## TCDM_03556, Adenylyl cyclase in Trypanosoma cruzi

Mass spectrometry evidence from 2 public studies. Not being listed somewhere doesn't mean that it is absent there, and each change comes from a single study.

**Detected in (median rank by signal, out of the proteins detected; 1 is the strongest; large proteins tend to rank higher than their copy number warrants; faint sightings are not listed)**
  cultured cells: rank 2600 of 3700 (1 study)

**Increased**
  Trypanosoma cruzi Sylvio X10 metacyclic trypomastigotes purified from culture vs Trypanosoma cruzi Sylvio X10 epimastigotes from axenic culture; metacyclic trypomastigotes vs epimastigotes: 2.2x (n=4)
  Trypanosoma cruzi Sylvio X10 cell culture-derived trypomastigotes from infected H9-C2 cardiomyocyte cultures vs Trypanosoma cruzi Sylvio X10 epimastigotes from axenic culture; cell-derived trypomastigotes vs epimastigotes: 1.9x (n=4)